# LOC100804036, Beta-galactosidase in Glycine max

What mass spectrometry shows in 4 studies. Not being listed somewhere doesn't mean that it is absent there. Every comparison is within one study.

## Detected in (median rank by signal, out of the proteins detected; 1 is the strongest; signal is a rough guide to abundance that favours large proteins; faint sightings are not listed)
* seed [rank 1300 of 3500 (1 study)]
* alternative protein food [rank 1900 of 4300 (1 study)]
* leaf [rank 2700 of 7200 (1 study)]
* root [rank 3100 of 5500 (1 study)]